== Proteins co-purifying with FLAG-PYROXD1 from human HEK293 cells, without NADP+ ==

PYROXD1 is an essential flavoprotein oxidoreductase whose variants cause myopathies in humans. It has been linked to the tRNA ligase complex, which joins tRNA halves after intron removal and splices XBP1 mRNA during the unfolded protein response. FLAG-tagged PYROXD1 was immunoprecipitated from HEK293 cells with no NADP+ added and compared with the same anti-FLAG pull-down from parental cells lacking the tagged protein.

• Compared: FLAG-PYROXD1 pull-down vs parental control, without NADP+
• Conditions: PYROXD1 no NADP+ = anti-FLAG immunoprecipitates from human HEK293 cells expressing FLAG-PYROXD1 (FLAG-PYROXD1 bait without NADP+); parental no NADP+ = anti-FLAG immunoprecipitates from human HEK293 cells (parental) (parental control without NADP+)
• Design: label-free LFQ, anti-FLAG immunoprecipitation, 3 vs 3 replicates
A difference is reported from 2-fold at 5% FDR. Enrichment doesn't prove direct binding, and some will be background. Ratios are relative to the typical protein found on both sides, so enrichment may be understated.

Of 1170 proteins compared, 33 were enriched.

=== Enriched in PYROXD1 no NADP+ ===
PYROXD1: 1700-fold, 3/3 agree, q=2e-08; MMS19: 32-fold, 3/3 agree, q=8e-07; FAM98B: 13-fold, 3/3 agree, q=0.0001; DNM2: 9.8-fold, 3/3 agree, q=2e-06; SKIC2: 9.2-fold, 3/3 agree, q=2e-07; CIAO1: 7.4-fold, 3/3 agree, q=0.003; SKIC3: 5.2-fold, 3/3 agree, q=6e-06; SKIC8: 4.4-fold, 3/3 agree, q=3e-05; POLDIP3: 4.1-fold, 3/3 agree, q=2e-05.
MAK16: 3.5-fold, 3/3 agree, q=0.0002; PRKDC: 3.4-fold, 3/3 agree, q=2e-06; XRCC6: 3.1-fold, 3/3 agree, q=6e-06; TRIM26: 3-fold, 3/3 agree, q=9e-05; XRCC5: 2.8-fold, 3/3 agree, q=6e-06; UBAP2L: 2.5-fold, 3/3 agree, q=1e-05; H4C1: 2.4-fold, 3/3 agree, q=4e-05; CHTOP: 2.4-fold, 3/3 agree, q=0.04; RTCB: 2.3-fold, 3/3 agree, q=3e-05.
EEF2: 2.2-fold, 3/3 agree, q=0.0001; TDRD3: 2.2-fold, 3/3 agree, q=0.0004; LYAR: 2.1-fold, 3/3 agree, q=0.0001; DDX17: 2.1-fold, 3/3 agree, q=3e-05; ERH: 2.1-fold, 3/3 agree, q=0.006; H2AZ2/H2AZ1: 2.1-fold, 3/3 agree, q=0.0008; TAF15: 2.1-fold, 2/2 agree, q=0.03; RBM14: 2.1-fold, 3/3 agree, q=8e-05; QPCT: 2.1-fold, 3/3 agree, q=0.0002.
SBDS: 2.1-fold, 3/3 agree, q=0.0004; RBMX/RBMXL1: 2-fold, 3/3 agree, q=0.0005.

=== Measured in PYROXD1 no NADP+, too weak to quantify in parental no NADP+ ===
NFS1: 3/3 replicates; MTHFD2: 3/3 replicates; CIAO2B: 3/3 replicates; LYRM4: 3/3 replicates.

Several proteins of the cytosolic iron–sulfur assembly machinery co-purify with the bait: MMS19, CIAO1 and CIAO2B, plus the cysteine desulfurase NFS1 with its partner LYRM4. Three subunits of the SKI complex (SKIC2, SKIC3, SKIC8) and the DNA-PK components PRKDC, XRCC5 and XRCC6 are also enriched. The tRNA ligase RTCB is only modestly enriched without added NADP+.